## vti-1 (VTI (Vesicle Transport through t-SNARE Interaction) homolog), Caenorhabditis elegans

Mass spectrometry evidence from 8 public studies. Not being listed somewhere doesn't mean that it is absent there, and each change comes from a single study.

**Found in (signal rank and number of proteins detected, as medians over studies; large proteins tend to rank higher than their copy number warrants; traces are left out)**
- whole body; #1900 of 5100 (2 studies, 1700 to 2100)
- whole animal; #2700 of 5500 (2 studies, 2200 to 3200)
- whole organism; #3100 of 4500 (1 study)
- young adult; #3400 of 5400 (1 study)

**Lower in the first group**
- insoluble fraction of lysate from non-synchronized hsp-17 deletion Caenorhabditis elegans heated at 37 °C; added Sip1 vs no added chaperone: 1.7-fold (n=4)
- whole wild-type Caenorhabditis elegans worms grown on E. coli; metformin (100 mM) vs untreated, in wild-type worms: 1.6-fold (n=3)